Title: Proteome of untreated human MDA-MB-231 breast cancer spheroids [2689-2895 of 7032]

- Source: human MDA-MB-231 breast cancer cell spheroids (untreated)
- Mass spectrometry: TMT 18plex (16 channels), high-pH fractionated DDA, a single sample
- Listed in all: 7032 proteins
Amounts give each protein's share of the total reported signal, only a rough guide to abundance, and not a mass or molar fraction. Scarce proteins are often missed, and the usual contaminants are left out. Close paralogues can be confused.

Torsin-1A-interacting protein 2 (TOR1AIP2): 57 ppm; Armadillo repeat-containing X-linked protein 3 (ARMCX3): 57 ppm; Lipid scramblase CLPTM1L (CLPTM1L): 57 ppm; Ras-related protein Rap-2b (RAP2B): 57 ppm; Ribonucleases P/MRP protein subunit POP1 (POP1): 57 ppm; Nucleoporin p54 (NUP54): 57 ppm; Serine/threonine-protein kinase MARK2 (MARK2): 57 ppm; Vacuolar protein sorting-associated protein 18 homolog (VPS18): 57 ppm; Serine/arginine-rich splicing factor 5 (SRSF5): 57 ppm.
Centrosomal protein of 131 kDa (CEP131): 57 ppm; Nitric oxide synthase-interacting protein (NOSIP): 57 ppm; Egl nine homolog 1 (EGLN1): 57 ppm; Cytospin-B (SPECC1): 57 ppm; Heat shock 70 kDa protein 14 (HSPA14): 57 ppm; Semaphorin-3C (SEMA3C): 57 ppm; ATP synthase peripheral stalk subunit F6, mitochondrial (ATP5PF): 57 ppm; Guanine nucleotide-binding protein G(I)/G(S)/G(T) subunit beta-1 (GNB1): 57 ppm; DnaJ homolog subfamily C member 1 (DNAJC1): 57 ppm.
Dihydropteridine reductase (QDPR): 57 ppm; Caveolin-2 (CAV2): 57 ppm; Rho GTPase-activating protein 21 (ARHGAP21): 57 ppm; MKI67 FHA domain-interacting nucleolar phosphoprotein (NIFK): 57 ppm; SWI/SNF-related matrix-associated actin-dependent regulator of chromatin subfamily B member 1 (SMARCB1): 57 ppm; RNA-binding protein 6 (RBM6): 57 ppm; Cell division cycle protein 27 homolog (CDC27): 57 ppm; Large ribosomal subunit protein eL14 (RPL14): 57 ppm; DNA-directed RNA polymerase I subunit RPA1 (POLR1A): 57 ppm.
Chloride channel CLIC-like protein 1 (CLCC1): 57 ppm; UBX domain-containing protein 6 (UBXN6): 56 ppm; Ras-related protein Rab-12 (RAB12): 56 ppm; Phospholipid hydroperoxide glutathione peroxidase GPX4 (GPX4): 56 ppm; Succinate dehydrogenase assembly factor 2, mitochondrial (SDHAF2): 56 ppm; Survival of motor neuron-related-splicing factor 30 (SMNDC1): 56 ppm; Protein S100-A2 (S100A2): 56 ppm; Galactokinase (GALK1): 56 ppm; Pseudouridylate synthase 1 homolog (PUS1): 56 ppm.
Protein FAM114A2 (FAM114A2): 56 ppm; Transportin-3 (TNPO3): 56 ppm; Guanine nucleotide exchange factor VAV2 (VAV2): 56 ppm; GH3 domain-containing protein (GHDC): 56 ppm; Peptidyl-prolyl cis-trans isomerase C (PPIC): 56 ppm; Large subunit GTPase 1 homolog (LSG1): 56 ppm; Unconventional myosin-X (MYO10): 56 ppm; Pyridoxine-5'-phosphate oxidase (PNPO): 56 ppm; Regulator of microtubule dynamics protein 3 (RMDN3): 56 ppm.
SURP and G-patch domain-containing protein 2 (SUGP2): 56 ppm; Dual E2 ubiquitin-conjugating enzyme/E3 ubiquitin-protein ligase BIRC6 (BIRC6): 56 ppm; L-aminoadipate-semialdehyde dehydrogenase-phosphopantetheinyl transferase (AASDHPPT): 56 ppm; Heme-binding protein 2 (HEBP2): 56 ppm; Large ribosomal subunit protein mL43 (MRPL43): 56 ppm; Prostaglandin reductase 2 (PTGR2): 56 ppm; Plakophilin-2 (PKP2): 56 ppm; ER membrane protein complex subunit 5 (MMGT1): 56 ppm; DNA excision repair protein ERCC-6-like (ERCC6L): 56 ppm.
Nucleus accumbens-associated protein 1 (NACC1): 56 ppm; Gamma-aminobutyric acid receptor-associated protein (GABARAP): 55 ppm; Importin subunit alpha-4 (KPNA3): 55 ppm; WD repeat-containing protein 48 (WDR48): 55 ppm; Arf-GAP with coiled-coil, ANK repeat and PH domain-containing protein 2 (ACAP2): 55 ppm; Sorting nexin-17 (SNX17): 55 ppm; Protein FAM98B (FAM98B): 55 ppm; Tether containing UBX domain for GLUT4 (ASPSCR1): 55 ppm; Prostaglandin E synthase (PTGES): 55 ppm.
ER membrane protein complex subunit 2 (EMC2): 55 ppm; Periodic tryptophan protein 1 homolog (PWP1): 55 ppm; Small ribosomal subunit protein uS15m (MRPS15): 55 ppm; Trafficking protein particle complex subunit 5 (TRAPPC5): 55 ppm; Glutathione S-transferase LANCL1 (LANCL1): 55 ppm; Mitogen-activated protein kinase 3 (MAPK3): 55 ppm; FAD-dependent oxidoreductase domain-containing protein 1 (FOXRED1): 55 ppm; Signal peptidase complex subunit 3 (SPCS3): 55 ppm; Maspardin (SPG21): 55 ppm.
DnaJ homolog subfamily B member 2 (DNAJB2): 55 ppm; ATP-dependent Clp protease proteolytic subunit, mitochondrial (CLPP): 55 ppm; Metastasis-associated protein MTA1 (MTA1): 55 ppm; Zinc finger MYM-type protein 2 (ZMYM2): 55 ppm; 6-phosphogluconolactonase (PGLS): 55 ppm; Spermatogenesis-defective protein 39 homolog (VIPAS39): 55 ppm; IgG receptor FcRn large subunit p51 (FCGRT): 55 ppm; Pre-mRNA 3'-end-processing factor FIP1 (FIP1L1): 55 ppm; DNA-directed RNA polymerase I subunit RPA49 (POLR1E): 55 ppm.
Ankyrin repeat and MYND domain-containing protein 2 (ANKMY2): 55 ppm; Signal peptide peptidase-like 2A (SPPL2A): 54 ppm; FHF complex subunit HOOK interacting protein 2A (FHIP2A): 54 ppm; Histone-lysine N-methyltransferase SETD7 (SETD7): 54 ppm; Zinc finger ZZ-type and EF-hand domain-containing protein 1 (ZZEF1): 54 ppm; Exosome complex component RRP42 (EXOSC7): 54 ppm; Nuclear transport factor 2 (NUTF2): 54 ppm; Elongator complex protein 3 (ELP3): 54 ppm; CXXC motif containing zinc binding protein (CZIB): 54 ppm.
Proto-oncogene tyrosine-protein kinase Src (SRC): 54 ppm; Protein phosphatase Slingshot homolog 3 (SSH3): 54 ppm; Nucleolar protein 10 (NOL10): 54 ppm; Conserved oligomeric Golgi complex subunit 2 (COG2): 54 ppm; Transmembrane protein 179B (TMEM179B): 54 ppm; Spermatid perinuclear RNA-binding protein (STRBP): 54 ppm; Importin subunit alpha-3 (KPNA4): 54 ppm; BPTF-associated chromatin complex component 1 (BACC1): 54 ppm; Low-density lipoprotein receptor (LDLR): 54 ppm.
Lysine-specific demethylase 2A (KDM2A): 54 ppm; YTH domain-containing family protein 2 (YTHDF2): 54 ppm; Mitochondrial-processing peptidase subunit beta (PMPCB): 54 ppm; SH2/SH3 adapter protein NCK1 (NCK1): 54 ppm; Guanine nucleotide-binding protein G(I)/G(S)/G(O) subunit gamma-5 (GNG5): 54 ppm; Collagen alpha-1(V) chain (COL5A1): 54 ppm; Calcium/calmodulin-dependent protein kinase type 1D (CAMK1D): 54 ppm; Copper chaperone for superoxide dismutase (CCS): 54 ppm; Anaphase-promoting complex subunit 7 (ANAPC7): 54 ppm.
Galactose mutarotase (GALM): 54 ppm; Serine/threonine-protein kinase TBK1 (TBK1): 54 ppm; Lethal(2) giant larvae protein homolog 1 (LLGL1): 54 ppm; Kinesin light chain 4 (KLC4): 54 ppm; La-related protein 4 (LARP4): 53 ppm; TRPM8 channel-associated factor 1 (TCAF1): 53 ppm; Adenylate kinase isoenzyme 6 (AK6): 53 ppm; DNA-directed RNA polymerase I subunit RPA2 (POLR1B): 53 ppm; Nuclear envelope pore membrane protein POM 121 (POM121): 53 ppm.
A-kinase anchor protein 8 (AKAP8): 53 ppm; Ankyrin repeat and LEM domain-containing protein 2 (ANKLE2): 53 ppm; Histone-lysine N-methyltransferase EHMT1 (EHMT1): 53 ppm; Elongin-A (ELOA): 53 ppm; WD repeat-containing protein 26 (WDR26): 53 ppm; Phosphatidylinositol 4-phosphate 3-kinase C2 domain-containing subunit alpha (PIK3C2A): 53 ppm; Isobutyryl-CoA dehydrogenase, mitochondrial (ACAD8): 53 ppm; Glutamine synthetase (GLUL): 53 ppm; CCR4-NOT transcription complex subunit 9 (CNOT9): 53 ppm.
Volume-regulated anion channel subunit LRRC8A (LRRC8A): 53 ppm; WD repeat-containing protein 75 (WDR75): 53 ppm; Tryptophan--tRNA ligase, mitochondrial (WARS2): 53 ppm; Plexin-A3 (PLXNA3): 53 ppm; Lysophospholipase-like protein 1 (LYPLAL1): 53 ppm; Beta-2-microglobulin (B2M): 53 ppm; Eukaryotic translation initiation factor 4E type 2 (EIF4E2): 53 ppm; Heat shock 70 kDa protein 13 (HSPA13): 53 ppm; Translation machinery-associated protein 16 (TMA16): 53 ppm.
Golgi phosphoprotein 3-like (GOLPH3L): 53 ppm; Cytochrome b-c1 complex subunit Rieske, mitochondrial (UQCRFS1): 53 ppm; Torsin-1A (TOR1A): 53 ppm; Choline transporter-like protein 2 (SLC44A2): 53 ppm; Epsin-1 (EPN1): 53 ppm; Signal recognition particle receptor subunit beta (SRPRB): 53 ppm; Abl interactor 2 (ABI2): 53 ppm; Integrin alpha-5 (ITGA5): 53 ppm; Exosome complex component RRP46 (EXOSC5): 53 ppm.
Tetratricopeptide repeat protein 38 (TTC38): 53 ppm; Splicing factor 3A subunit 2 (SF3A2): 53 ppm; Large ribosomal subunit protein mL62 (MRPL58): 52 ppm; E3 ubiquitin-protein ligase LRSAM1 (LRSAM1): 52 ppm; ADP-ribose pyrophosphatase, mitochondrial (NUDT9): 52 ppm; Sortilin-related receptor (SORL1): 52 ppm; Caspase-3 (CASP3): 52 ppm; Tumor necrosis factor receptor type 1-associated DEATH domain protein (TRADD): 52 ppm; MICOS complex subunit MIC25 (CHCHD6): 52 ppm.
Echinoderm microtubule-associated protein-like 3 (EML3): 52 ppm; Sialin (SLC17A5): 52 ppm; Kinetochore protein NDC80 homolog (NDC80): 52 ppm; SAP30-binding protein (SAP30BP): 52 ppm; Centrin-3 (CETN3): 52 ppm; Thiosulfate sulfurtransferase (TST): 52 ppm; Bcl-2-like protein 1 (BCL2L1): 52 ppm; Iron-sulfur clusters transporter ABCB7, mitochondrial (ABCB7): 52 ppm; Replication factor C subunit 3 (RFC3): 52 ppm.
Tubulin beta-2A chain (TUBB2A): 52 ppm; Rho guanine nucleotide exchange factor 7 (ARHGEF7): 52 ppm; Antigen peptide transporter 1 (TAP1): 52 ppm; Sodium-coupled neutral amino acid symporter 1 (SLC38A1): 52 ppm; Autophagy-related protein 16-1 (ATG16L1): 52 ppm; CD276 antigen (CD276): 52 ppm; Ubiquitin carboxyl-terminal hydrolase isozyme L3 (UCHL3): 52 ppm; Ras GTPase-activating-like protein IQGAP3 (IQGAP3): 52 ppm; Superkiller complex protein 2 (SKIC2): 52 ppm.
Regulator of chromosome condensation (RCC1): 52 ppm; DnaJ homolog subfamily C member 2 (DNAJC2): 52 ppm; FH1/FH2 domain-containing protein 1 (FHOD1): 52 ppm; Acetyl-CoA acetyltransferase, cytosolic (ACAT2): 52 ppm; Phosphorylase b kinase regulatory subunit beta (PHKB): 52 ppm; Integrator complex subunit 13 (INTS13): 51 ppm; Protein phosphatase 1F (PPM1F): 51 ppm; Mitochondrial peptide methionine sulfoxide reductase (MSRA): 51 ppm; Nucleolar complex protein 4 homolog (NOC4L): 51 ppm.
Retinol dehydrogenase 14 (RDH14): 51 ppm; Adaptin ear-binding coat-associated protein 2 (NECAP2): 51 ppm; Phosphatidylinositol 5-phosphate 4-kinase type-2 gamma (PIP4K2C): 51 ppm; Serine/threonine-protein kinase tousled-like 2 (TLK2): 51 ppm; V-type proton ATPase subunit G 1 (ATP6V1G1): 51 ppm; Neuron navigator 1 (NAV1): 51 ppm; Inactive hydroxysteroid dehydrogenase-like protein 1 (HSDL1): 51 ppm; Apolipoprotein L2 (APOL2): 51 ppm; Polymerase delta-interacting protein 2 (POLDIP2): 51 ppm.
Deoxynucleotidyltransferase terminal-interacting protein 2 (DNTTIP2): 51 ppm; V-type proton ATPase subunit d 1 (ATP6V0D1): 51 ppm; Proteasome assembly chaperone 2 (PSMG2): 51 ppm; Reticulon-3 (RTN3): 51 ppm; Mitochondrial glutamate carrier 2 (SLC25A18): 51 ppm; Girdin (CCDC88A): 51 ppm; Serine protease 23 (PRSS23): 51 ppm; D-glutamate cyclase, mitochondrial (DGLUCY): 51 ppm; Small ribosomal subunit protein mS25 (MRPS25): 51 ppm.
Bis(5'-adenosyl)-triphosphatase ENPP4 (ENPP4): 51 ppm; Probable ATP-dependent RNA helicase DHX37 (DHX37): 51 ppm; Protein PALS1 (PALS1): 51 ppm; Acyl-coenzyme A diphosphatase NUDT19 (NUDT19): 51 ppm; GTPase Era, mitochondrial (ERAL1): 51 ppm; WD repeat-containing protein 5 (WDR5): 51 ppm; Bystin (BYSL): 51 ppm; Myotrophin (MTPN): 51 ppm; Transcription elongation factor A protein-like 3 (TCEAL3): 51 ppm.